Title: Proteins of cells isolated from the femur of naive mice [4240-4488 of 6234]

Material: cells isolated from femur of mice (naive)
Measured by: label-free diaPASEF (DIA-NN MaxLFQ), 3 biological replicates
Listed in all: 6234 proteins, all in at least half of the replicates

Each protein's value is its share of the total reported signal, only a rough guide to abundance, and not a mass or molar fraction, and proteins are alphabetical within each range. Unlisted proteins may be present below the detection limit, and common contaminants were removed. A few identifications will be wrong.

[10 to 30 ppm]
Aamp [J3QN89]
Abhd5 [Q9DBL9]
Abi3 [Q8BYZ1]
Abl1/Abl2 [P00520]
Acad8 [Q9D7B6]
Acap2 [Q6ZQK5]
Adrb2 [P18762]
Aif1 [O70200]
Akna [Q80VW7]
Alkbh5 [Q3TSG4]
Anapc16 [Q9CPV2]
Ankle2 [Q6P1H6]
Anln [Q8K298]
Ap3b2 [Q9JME5]
Apobec3 [Q99J72]
Arfip1 [G5E8V9]
Arl6ip1 [Q9JKW0]
Ascc3 [E9PZJ8]
Atg5 [Q99J83]
B3GNT2 [Q9Z222]
Babam2 [Q8K3W0]
Bcas3 [Q8CCN5]
C1qtnf3 [Q9ES30]
Caskin1 [Q6P9K8]
Cbll1 [Q9JIY2]
Cbr2 [P08074]
Ccdc93 [Q7TQK5]
Ccpg1 [Q640L3]
Cdk19 [Q8BWD8]
Cdk5 [P49615]
Cdkn2aipnl [Q9D211]
Cebpb [P28033]
Cep104 [Q80V31]
Cep43 [Q66JX5]
Ces1c [P23953]
Cfap20 [Q8BTU1]
Chek1 [O35280]
Chmp2b [Q8BJF9]
Clcc1 [Q99LI2]
Clgn [P52194]
Cmc2 [Q8K199]
Cog5 [Q8C0L8]
Cog7 [Q3UM29]
Commd7 [Q8BG94]
Coq8a [Q60936]
Cript [O70333]
Ctps2 [P70303]
Ctu2 [Q3U308]
Dag1 [Q62165]
Ddrgk1 [Q80WW9]
Ddx20 [Q9JJY4]
Ddx27 [Q921N6]
Dennd10 [Q9D8N2]
Dhdh [Q9DBB8]
Dhrs13 [Q5SS80]
Dhx29 [Q6PGC1]
Diablo [Q9JIQ3]
Dis3l [Q8C0S1]
Dnmt3a [O88508]
Ecm1 [Q61508]
Ecsit [Q9QZH6]
Efr3a [Q8BG67]
Eif2b4 [Q61749]
Eif4e2 [Q8BMB3]
Elp3 [Q9CZX0]
Ephx1 [Q9D379]
Erc1 [Q99MI1]
Erlec1 [Q8VEH8]
Exosc9 [Q9JHI7]
Fam241a [Q9CZL2]
Fam76b [Q80XP8]
Foxo3 [Q9WVH4]
Frmd4a [Q8BIE6]
Fry [E9Q8I9]
Fto [Q8BGW1]
Gabpb1 [Q00420]
Gale [Q8R059]
Galnt2 [Q6PB93]
Gcdh [Q60759]
Gdpd2 [Q9ESM6]
Gemin5 [Q8BX17]
Gga2 [Q6P5E6]
Git1 [Q68FF6]
Gmds [Q8K0C9]
Gmeb2 [P58929]
Gmppa [Q922H4]
Gnl1 [P36916]
Gopc [Q8BH60]
Grm1 [P97772]
Grwd1 [Q810D6]
Gstk1 [Q9DCM2]
Gstz1 [Q9WVL0]
Gtf3c3 [Q3TMP1]
H2-Q7 [P14429]
Haus3 [Q8QZX2]
Haus6 [Q6NV99]
Hccs [P53702]
Hgfac [Q9R098]
Hscb [Q8K3A0]
Hycc1 [Q6P9N1]
Igf2 [P09535]
Iglv1 [A0A075B663]
Igsf8 [Q8R366]
Il36g [Q8R460]
Ints10 [Q8K2A7]
Irak3 [Q8K4B2]
Irf2 [P23906]
Isca1 [Q9D924]
Jak1 [P52332]
Kat7 [Q5SVQ0]
Kcmf1 [Q80UY2]
Kif1c [O35071]
Kif20b [Q80WE4]
Kif3a [P28741]
Kifbp [Q6ZPU9]
Knstrn [Q9D9Z1]
Kpna6/Kpna1 [O35345]
Lars2 [Q8VDC0]
Lemd3 [Q9WU40]
Lrrc25 [Q8K1T1]
Lsg1 [Q3UM18]
Maoa [Q64133]
Map4k5 [Q8BPM2]
Mbnl3 [Q8R003]
Med13l [Q6JPI3]
Med15 [Q924H2]
Med23 [Q80YQ2]
Milr1 [Q3TB92]
Mkln1 [O89050]
Mpdu1 [Q9R0Q9]
Mprip [P97434]
Mrpl38 [Q8K2M0]
Msto1 [Q2YDW2]
Nae1 [Q8VBW6]
Nagk [Q9QZ08]
Ncapg2 [Q6DFV1]
Ncoa6 [Q9JL19]
Nipsnap3b [Q9CQE1]
Nit1 [Q8VDK1]
Nlrx1 [Q3TL44]
Nmnat3 [Q99JR6]
Nptx2 [O70340]
Nt5dc1 [Q8C5P5]
Ntaq1 [Q80WB5]
Ntmt1 [Q8R2U4]
Nub1 [P54729]
Nxt1 [Q9QZV9]
Osbp2 [Q5QNQ6]
P4ha1 [Q60715]
Pcmtd1 [P59913]
Pdzk1ip1 [Q9CQH0]
Pggt1b [Q8BUY9]
Phf14 [Q9D4H9]
Pi4k2a [Q2TBE6]
Pigk [Q9CXY9]
Plppr4 [Q7TME0]
Pltp [P55065]
Pom121 [Q8K3Z9]
Pou2f1/Pou2f2 [P25425]
Ppm1h [Q3UYC0]
Prcc [Q9EQC8]
Prg3 [Q9JL95]
Psd2 [Q6P1I6]
Ptges2 [Q8BWM0]
Ptpn21 [Q62136]
Ptpn23 [Q6PB44]
Pus7 [Q91VU7]
Q80WR5 – UPF0688 protein C1orf174 homolog
Racgap1 [Q9WVM1]
Rad18 [Q9QXK2]
Rap1gap2 [Q5SVL6]
Rbck1 [Q9WUB0]
Rbks [Q8R1Q9]
Rbp1 [Q00915]
Rdh14 [Q9ERI6]
Relch [Q148V7]
Rfk [Q8CFV9]
Rfx1 [P48377]
Rin2 [Q9D684]
Rint1 [Q8BZ36]
Rnf114 [Q9ET26]
Rnf25 [Q9QZR0]
Rnf31 [Q924T7]
Rpl37a [P61514]
Rprd1a/Rprd1b [Q8VDS4]
Rrp15 [Q9CYX7]
Rrp1b [Q91YK2]
Rsrc1 [Q9DBU6]
Sap30bp [Q02614]
Scfd2 [Q8BTY8]
Sdhd [Q9CXV1]
Selenop [P70274]
Sgsh [Q9EQ08]
Sin3b [Q62141]
Slc25a1 [Q8JZU2]
Slc25a10 [Q9QZD8]
Slc4a2 [P13808]
Slx9 [P58468]
Sp1 [O89090]
Spart [Q8R1X6]
Sqstm1 [Q64337]
Sra1 [Q80VJ2]
Ssh2 [Q5SW75]
Stap1 [Q9JM90]
Strip1 [Q8C079]
Stx16 [Q8BVI5]
Syngr2 [O55101]
Tada1 [Q99LM9]
Tapbpl [Q8VD31]
Tbc1d5 [Q80XQ2]
Tbc1d9 [Q3UYK3]
Tdrd3 [Q91W18]
Tgfb1 [P04202]
Tgtp2/Tgtp1 [Q3T9E4]
Tia1 [P52912]
Tmx2 [Q9D710]
Tnc [Q80YX1]
Tns3 [Q5SSZ5]
Tom1l1 [Q923U0]
Tor3a [Q9ER38]
Tprg1l [Q9DBS2]
Tpst2 [O88856]
Trafd1 [Q3UDK1]
Trappc4 [Q9ES56]
Trappc5 [Q9CQA1]
Trem3 [Q9JKE1]
Trex1 [Q91XB0]
Trim33 [Q99PP7]
Trim58 [Q5NCC9]
Trmt2a [Q8BNV1]
Trmt61a [Q80XC2]
Ttc38 [A3KMP2]
Ttc4 [Q8R3H9]
Tusc1 [Q673H1]
Uap1 [Q91YN5]
Ubr5 [Q80TP3]
Uqcc2 [Q9CQY6]
Usp39 [Q3TIX9]
Virma [A2AIV2]
Vps13d [B1ART2]
Vps33b [P59016]
Wdr7 [Q920I9]
Wdr70 [Q3TWF6]
Wdr73 [Q9CWR1]
Wdr81 [Q5ND34]
Wwp1 [Q8BZZ3]
Zdhhc5 [Q8VDZ4]
Zmym4 [A2A791]
Zwilch [Q8R060]